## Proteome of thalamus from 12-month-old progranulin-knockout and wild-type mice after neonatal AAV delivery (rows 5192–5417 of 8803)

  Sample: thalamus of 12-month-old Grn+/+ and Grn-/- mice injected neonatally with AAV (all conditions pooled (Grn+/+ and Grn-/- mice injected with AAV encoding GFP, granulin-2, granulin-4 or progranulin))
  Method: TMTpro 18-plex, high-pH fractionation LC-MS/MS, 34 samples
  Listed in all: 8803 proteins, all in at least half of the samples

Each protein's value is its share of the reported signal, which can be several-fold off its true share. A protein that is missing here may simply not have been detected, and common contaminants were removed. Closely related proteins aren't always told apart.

| Gene | Amount (ppm) |
| --- | --- |
| Fip1l1 | 23 |
| Map3k12 | 23 |
| Slc33a1 | 23 |
| Spata2l | 23 |
| Khk | 23 |
| Creg1 | 23 |
| Cbx1 | 23 |
| Rabl2 | 23 |
| Mrpl53 | 23 |
| Ttc5 | 23 |
| Cdc34 | 23 |
| Arl10 | 23 |
| Pter | 23 |
| Atrnl1 | 23 |
| Stat2 | 23 |
| Ercc4 | 23 |
| Mcoln1 | 23 |
| Hprt | 23 |
| Prrt1 | 23 |
| Fars2 | 23 |
| Jcad | 23 |
| Mrpl2 | 23 |
| Bbs9 | 23 |
| Slc35g2 | 23 |
| Dnajc9 | 23 |
| Kcnj11 | 23 |
| Srek1 | 23 |
| Dnajc2 | 23 |
| Inppl1 | 23 |
| Ecel1 | 23 |
| Tsc22d4 | 23 |
| Arpp21 | 23 |
| Lrrtm3 | 23 |
| Rab37 | 23 |
| Unc5c | 23 |
| Slc25a44 | 23 |
| Lrfn5 | 23 |
| Nipal3 | 22 |
| Vkorc1l1 | 22 |
| Frs2 | 22 |
| Sdsl | 22 |
| Mcur1 | 22 |
| Clptm1l | 22 |
| Eif4e2 | 22 |
| Zbtb8os | 22 |
| Dph2 | 22 |
| Rell1 | 22 |
| Pcdhgc5 | 22 |
| Tmem143 | 22 |
| Nup188 | 22 |
| Ttc4 | 22 |
| Slitrk5 | 22 |
| Dnajc12 | 22 |
| Stmn4 | 22 |
| Ago3 | 22 |
| Npc2 | 22 |
| Mid1ip1 | 22 |
| Sh3bp5l | 22 |
| Nxph3 | 22 |
| Prkcz | 22 |
| Pofut1 | 22 |
| Ctss | 22 |
| mKIAA0410 | 22 |
| Gm5741 | 22 |
| Acot8 | 22 |
| Sos2 | 22 |
| Glra3 | 22 |
| Syt17 | 22 |
| Csnk1g1 | 22 |
| Serpini2 | 22 |
| Eef1akmt1 | 22 |
| Slitrk4 | 22 |
| Aktip | 22 |
| Adam15 | 22 |
| Slc25a14 | 22 |
| Smarcb1 | 22 |
| Ncbp3 | 22 |
| Tnfaip8 | 22 |
| Rpgr | 22 |
| Fgf13 | 22 |
| Cyp4x1 | 22 |
| Evi2a | 22 |
| Drap1 | 22 |
| Mepce | 22 |
| Sun2 | 22 |
| Pdlim4 | 22 |
| Nubpl | 22 |
| Pcif1 | 22 |
| Plekhd1 | 22 |
| Sdhaf4 | 22 |
| Sun1 | 22 |
| Nudt4 | 22 |
| Swap70 | 22 |
| Rela | 22 |
| Nbdy | 22 |
| Prkcq | 22 |
| Psmg2 | 22 |
| Vangl2 | 22 |
| Eif6 | 22 |
| Tnk2 | 22 |
| Snx7 | 22 |
| Rassf2 | 22 |
| Kdm1a | 21 |
| Nfx1 | 21 |
| Vma22 | 21 |
| Lyrm7 | 21 |
| Ptpn2 | 21 |
| Spats2l | 21 |
| Tprkb | 21 |
| Dpcd | 21 |
| Usp33 | 21 |
| Tyro3 | 21 |
| Bscl2 | 21 |
| Egln1 | 21 |
| Zng1 | 21 |
| Msmo1 | 21 |
| Rnf141 | 21 |
| Osbpl7 | 21 |
| Mta3 | 21 |
| Polr2c | 21 |
| Nde1 | 21 |
| Minpp1 | 21 |
| Zfpl1 | 21 |
| Lpcat2 | 21 |
| Shf | 21 |
| Kcnc2 | 21 |
| Dpm3 | 21 |
| Pwp1 | 21 |
| Txnl4a | 21 |
| Cdc27 | 21 |
| Flrt2 | 21 |
| Nell1 | 21 |
| Gtf2a2 | 21 |
| Snapin | 21 |
| Yes1 | 21 |
| Fau | 21 |
| Gpr107 | 21 |
| Tbc1d22a | 21 |
| Frmpd3 | 21 |
| Prph | 21 |
| Atraid | 21 |
| Rcan2 | 21 |
| Mrpl47 | 21 |
| Snrpd1 | 21 |
| Fam3c | 21 |
| Ntpcr | 21 |
| Mthfd2l | 21 |
| Tnip1 | 21 |
| Rpl22l1 | 21 |
| Arsg | 21 |
| Hmgb3 | 21 |
| Rundc3b | 21 |
| Pid1 | 21 |
| Mfge8 | 21 |
| Tub | 21 |
| Ube2e3 | 21 |
| Safb2 | 21 |
| Tha1 | 21 |
| Thoc1 | 21 |
| Dhx57 | 21 |
| Cnot11 | 20 |
| Unc5a | 20 |
| Ift74 | 20 |
| Tmem47 | 20 |
| Fuom | 20 |
| Dcun1d2 | 20 |
| Cutc | 20 |
| Rrm2b | 20 |
| Trp53rka | 20 |
| Nudt16l1 | 20 |
| Erlin1 | 20 |
| Wdr33 | 20 |
| 8030462N17Rik | 20 |
| Xxylt1 | 20 |
| Echdc3 | 20 |
| Upp1 | 20 |
| Cic | 20 |
| Ppil4 | 20 |
| Nr2f2 | 20 |
| Sipa1l3 | 20 |
| Elp6 | 20 |
| Gpr37 | 20 |
| Aasdhppt | 20 |
| Snrpf | 20 |
| Cfb | 20 |
| F13a1 | 20 |
| Nubp2 | 20 |
| Ryr3 | 20 |
| Wdr35 | 20 |
| Znf706 | 20 |
| Impdh1 | 20 |
| Swi5 | 20 |
| Fgd4 | 20 |
| Myl9 | 20 |
| Lyrm1 | 20 |
| Efhd1 | 20 |
| Mrps18b | 20 |
| Ciao3 | 20 |
| Zfyve27 | 20 |
| Polr3a | 20 |
| Isoc2b | 20 |
| Q9CPS8 | 20 |
| Ldlr | 20 |
| Slc25a21 | 20 |
| Gnl3l | 20 |
| Pde4dip | 20 |
| Tfip11 | 20 |
| Adra2a | 20 |
| Pak1ip1 | 20 |
| Tspan6 | 20 |
| Khnyn | 20 |
| Inpp5k | 20 |
| Zfyve26 | 20 |
| Irf2bp1 | 20 |
| Cwc15 | 20 |
| Prpf40b | 20 |
| Nudt18 | 20 |
| Tsc22d2 | 20 |
| Mrpl57 | 20 |
| Cnpy4 | 20 |
| Aldh1l2 | 20 |
| Lrtm2 | 20 |
| Timm17b | 20 |
| Mrps17 | 20 |
| Cystm1 | 20 |
| Lifr | 20 |